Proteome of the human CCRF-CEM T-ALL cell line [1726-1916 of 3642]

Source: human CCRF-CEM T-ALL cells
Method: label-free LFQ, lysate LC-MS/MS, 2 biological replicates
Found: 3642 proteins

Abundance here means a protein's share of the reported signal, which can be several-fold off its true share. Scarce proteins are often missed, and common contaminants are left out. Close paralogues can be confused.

{"gene name": "GNL1", "amount (ppm)": 41}
{"gene name": "NUP37", "amount (ppm)": 41}
{"gene name": "RBM15", "amount (ppm)": 41}
{"gene name": "ABI1", "amount (ppm)": 41}
{"gene name": "POLR2E", "amount (ppm)": 41}
{"gene name": "SLTM", "amount (ppm)": 41}
{"gene name": "ANXA4", "amount (ppm)": 41}
{"gene name": "PRPF38B", "amount (ppm)": 41}
{"gene name": "PAPOLA/PAPOLB", "amount (ppm)": 41}
{"gene name": "LAMTOR1", "amount (ppm)": 41}
{"gene name": "ISOC1", "amount (ppm)": 40}
{"gene name": "AQR", "amount (ppm)": 40}
{"gene name": "UBXN1", "amount (ppm)": 40}
{"gene name": "ERGIC1", "amount (ppm)": 40}
{"gene name": "SUCLG2", "amount (ppm)": 40}
{"gene name": "UROD", "amount (ppm)": 40}
{"gene name": "AGL", "amount (ppm)": 40}
{"gene name": "NUP188", "amount (ppm)": 40}
{"gene name": "AKR1C3/AKR1C1/AKR1C2/…", "amount (ppm)": 40}
{"gene name": "MRPL1", "amount (ppm)": 40}
{"gene name": "ERG", "amount (ppm)": 40}
{"gene name": "DPM1", "amount (ppm)": 40}
{"gene name": "TIMM8B", "amount (ppm)": 40}
{"gene name": "TIMM9", "amount (ppm)": 40}
{"gene name": "SCAF4", "amount (ppm)": 40}
{"gene name": "PRRC2A", "amount (ppm)": 40}
{"gene name": "ECHDC1", "amount (ppm)": 40}
{"gene name": "PWP1", "amount (ppm)": 40}
{"gene name": "PTK7", "amount (ppm)": 40}
{"gene name": "VPS4A", "amount (ppm)": 40}
{"gene name": "MEMO1", "amount (ppm)": 40}
{"gene name": "SLC1A4", "amount (ppm)": 40}
{"gene name": "PRPF38A", "amount (ppm)": 40}
{"gene name": "ARPC5L", "amount (ppm)": 40}
{"gene name": "LNPEP", "amount (ppm)": 40}
{"gene name": "VPS26A", "amount (ppm)": 40}
{"gene name": "VAV3", "amount (ppm)": 40}
{"gene name": "OCIAD2", "amount (ppm)": 39}
{"gene name": "RSU1", "amount (ppm)": 39}
{"gene name": "FAH", "amount (ppm)": 39}
{"gene name": "CYC1", "amount (ppm)": 39}
{"gene name": "TUBB3", "amount (ppm)": 39}
{"gene name": "KIF4A/KIF4B/KIF6", "amount (ppm)": 39}
{"gene name": "CCDC86", "amount (ppm)": 39}
{"gene name": "TIA1", "amount (ppm)": 39}
{"gene name": "ATP6V1E1/ATP6V1E2", "amount (ppm)": 39}
{"gene name": "ELP1", "amount (ppm)": 39}
{"gene name": "WDR75", "amount (ppm)": 39}
{"gene name": "DNAAF5", "amount (ppm)": 39}
{"gene name": "GLYR1", "amount (ppm)": 39}
{"gene name": "SAP18", "amount (ppm)": 39}
{"gene name": "GGH", "amount (ppm)": 39}
{"gene name": "PTPN7", "amount (ppm)": 39}
{"gene name": "IMPDH1", "amount (ppm)": 39}
{"gene name": "SETD3", "amount (ppm)": 39}
{"gene name": "ARHGAP4", "amount (ppm)": 38}
{"gene name": "INPP5D/CLNK", "amount (ppm)": 38}
{"gene name": "CD59", "amount (ppm)": 38}
{"gene name": "SRSF4", "amount (ppm)": 38}
{"gene name": "WNK1/WNK4", "amount (ppm)": 38}
{"gene name": "ESF1", "amount (ppm)": 38}
{"gene name": "POLR1C", "amount (ppm)": 38}
{"gene name": "PTPN2", "amount (ppm)": 38}
{"gene name": "CUL2", "amount (ppm)": 38}
{"gene name": "TRAPPC3", "amount (ppm)": 38}
{"gene name": "PAIP2", "amount (ppm)": 38}
{"gene name": "BRD3/BRDT", "amount (ppm)": 38}
{"gene name": "EXOSC5", "amount (ppm)": 38}
{"gene name": "RBM22", "amount (ppm)": 38}
{"gene name": "GTF2B", "amount (ppm)": 38}
{"gene name": "CBL", "amount (ppm)": 38}
{"gene name": "RAB8A", "amount (ppm)": 38}
{"gene name": "CLASP1", "amount (ppm)": 38}
{"gene name": "DPF2/DPF1/KAT6B", "amount (ppm)": 38}
{"gene name": "CENPF", "amount (ppm)": 38}
{"gene name": "ARHGEF7", "amount (ppm)": 38}
{"gene name": "HLA-B", "amount (ppm)": 38}
{"gene name": "PPP1R14B", "amount (ppm)": 38}
{"gene name": "ENSA", "amount (ppm)": 38}
{"gene name": "PPIG", "amount (ppm)": 38}
{"gene name": "COTL1", "amount (ppm)": 38}
{"gene name": "RNF40", "amount (ppm)": 38}
{"gene name": "NDUFS2", "amount (ppm)": 38}
{"gene name": "DDX20", "amount (ppm)": 37}
{"gene name": "CSTF3", "amount (ppm)": 37}
{"gene name": "TRAT1", "amount (ppm)": 37}
{"gene name": "MORF4L1", "amount (ppm)": 37}
{"gene name": "CPSF7", "amount (ppm)": 37}
{"gene name": "POGZ", "amount (ppm)": 37}
{"gene name": "PITPNA", "amount (ppm)": 37}
{"gene name": "DDAH2", "amount (ppm)": 37}
{"gene name": "NDUFA13", "amount (ppm)": 37}
{"gene name": "ARL6IP4", "amount (ppm)": 37}
{"gene name": "EXOSC4", "amount (ppm)": 37}
{"gene name": "ARF5", "amount (ppm)": 37}
{"gene name": "RCN1", "amount (ppm)": 37}
{"gene name": "RBM28", "amount (ppm)": 37}
{"gene name": "ARID2", "amount (ppm)": 37}
{"gene name": "NPLOC4", "amount (ppm)": 37}
{"gene name": "RIC8A", "amount (ppm)": 37}
{"gene name": "ARPP19", "amount (ppm)": 37}
{"gene name": "SLC25A10", "amount (ppm)": 37}
{"gene name": "ABRACL", "amount (ppm)": 37}
{"gene name": "CTSA", "amount (ppm)": 37}
{"gene name": "TRIR", "amount (ppm)": 37}
{"gene name": "S100A11", "amount (ppm)": 37}
{"gene name": "WIPF1", "amount (ppm)": 36}
{"gene name": "PITHD1", "amount (ppm)": 36}
{"gene name": "COA7", "amount (ppm)": 36}
{"gene name": "TMA16", "amount (ppm)": 36}
{"gene name": "CHD1L", "amount (ppm)": 36}
{"gene name": "VPS26B", "amount (ppm)": 36}
{"gene name": "NDUFA9", "amount (ppm)": 36}
{"gene name": "EIF2B4", "amount (ppm)": 36}
{"gene name": "TAOK3", "amount (ppm)": 36}
{"gene name": "ENOPH1", "amount (ppm)": 36}
{"gene name": "EML4", "amount (ppm)": 36}
{"gene name": "PPIL3", "amount (ppm)": 36}
{"gene name": "ZC3H11A", "amount (ppm)": 36}
{"gene name": "ZC3H18", "amount (ppm)": 36}
{"gene name": "PSME3IP1", "amount (ppm)": 36}
{"gene name": "POLR2C", "amount (ppm)": 36}
{"gene name": "ARFGAP3", "amount (ppm)": 36}
{"gene name": "CDC73", "amount (ppm)": 36}
{"gene name": "NELFA", "amount (ppm)": 36}
{"gene name": "EMD", "amount (ppm)": 36}
{"gene name": "AP2A2", "amount (ppm)": 36}
{"gene name": "GTF3C4", "amount (ppm)": 36}
{"gene name": "GAPVD1", "amount (ppm)": 36}
{"gene name": "ATG3", "amount (ppm)": 36}
{"gene name": "ANKZF1", "amount (ppm)": 36}
{"gene name": "NDUFV1", "amount (ppm)": 36}
{"gene name": "ZCCHC3", "amount (ppm)": 35}
{"gene name": "GLB1/GLB1L", "amount (ppm)": 35}
{"gene name": "WDR18", "amount (ppm)": 35}
{"gene name": "PIP4K2A", "amount (ppm)": 35}
{"gene name": "DNAJA3", "amount (ppm)": 35}
{"gene name": "UBE3A", "amount (ppm)": 35}
{"gene name": "DDX27", "amount (ppm)": 35}
{"gene name": "COX7A2", "amount (ppm)": 35}
{"gene name": "WTAP", "amount (ppm)": 35}
{"gene name": "GALM", "amount (ppm)": 35}
{"gene name": "NDUFB9", "amount (ppm)": 35}
{"gene name": "CTDSPL2", "amount (ppm)": 35}
{"gene name": "CMAS", "amount (ppm)": 35}
{"gene name": "MRPL46", "amount (ppm)": 35}
{"gene name": "SLK", "amount (ppm)": 35}
{"gene name": "DHX36", "amount (ppm)": 35}
{"gene name": "RANBP9", "amount (ppm)": 35}
{"gene name": "TPM2", "amount (ppm)": 35}
{"gene name": "RPL7L1", "amount (ppm)": 35}
{"gene name": "TP53", "amount (ppm)": 35}
{"gene name": "RRP1", "amount (ppm)": 35}
{"gene name": "AGFG1", "amount (ppm)": 35}
{"gene name": "PRIM1", "amount (ppm)": 35}
{"gene name": "USP11", "amount (ppm)": 35}
{"gene name": "GUK1", "amount (ppm)": 34}
{"gene name": "BAG5", "amount (ppm)": 34}
{"gene name": "EMG1", "amount (ppm)": 34}
{"gene name": "CHLSN", "amount (ppm)": 34}
{"gene name": "GNAQ", "amount (ppm)": 34}
{"gene name": "SIN3A", "amount (ppm)": 34}
{"gene name": "ECPAS", "amount (ppm)": 34}
{"gene name": "ANKHD1", "amount (ppm)": 34}
{"gene name": "MVD", "amount (ppm)": 34}
{"gene name": "MRPS27", "amount (ppm)": 34}
{"gene name": "TMEM109", "amount (ppm)": 34}
{"gene name": "GEMIN4", "amount (ppm)": 34}
{"gene name": "DCPS", "amount (ppm)": 34}
{"gene name": "ARHGAP45", "amount (ppm)": 34}
{"gene name": "MRPL4", "amount (ppm)": 34}
{"gene name": "ATG4B", "amount (ppm)": 34}
{"gene name": "NDUFA10", "amount (ppm)": 34}
{"gene name": "ARL8B", "amount (ppm)": 34}
{"gene name": "VAMP8", "amount (ppm)": 34}
{"gene name": "SEC23IP", "amount (ppm)": 34}
{"gene name": "CDC40", "amount (ppm)": 34}
{"gene name": "COLGALT1", "amount (ppm)": 34}
{"gene name": "ZRANB2", "amount (ppm)": 34}
{"gene name": "NQO2", "amount (ppm)": 34}
{"gene name": "HEXB", "amount (ppm)": 34}
{"gene name": "SPAG9/MAPK8IP3", "amount (ppm)": 34}
{"gene name": "SMARCD1", "amount (ppm)": 34}
{"gene name": "MACROD1", "amount (ppm)": 34}
{"gene name": "YTHDF3", "amount (ppm)": 34}
{"gene name": "LSM12", "amount (ppm)": 34}
{"gene name": "UTP18", "amount (ppm)": 34}
{"gene name": "DHCR24", "amount (ppm)": 33}
{"gene name": "CNPY3", "amount (ppm)": 33}
{"gene name": "HDGFL2", "amount (ppm)": 33}
{"gene name": "GPHN", "amount (ppm)": 33}